# PM20D2 – Peptidase M20 domain containing 2 in Sus scrofa

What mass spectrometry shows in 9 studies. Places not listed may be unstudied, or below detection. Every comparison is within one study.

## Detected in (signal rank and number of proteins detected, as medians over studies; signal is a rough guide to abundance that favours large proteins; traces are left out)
- pancreas	#2100 of 6500 (2 studies, 2000 to 2200)
- pancreatic ductal organoids	#2600 of 8300 (1 study)
- kidney	#1700 of 3300 (1 study)
- liver	#2700 of 5600 (1 study)
- endometrium	#2900 of 5100 (1 study)
- granulosa cells	#2700 of 4300 (1 study)
- longissimus dorsi muscle	#3000 of 5100 (1 study)
- pituitary gland	#3600 of 6400 (1 study)

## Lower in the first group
- 6 months vs 0 months old, large-body Lijiang pigs, in longissimus dorsi muscle of large-body Lijiang pigs: 2.1× (n=3)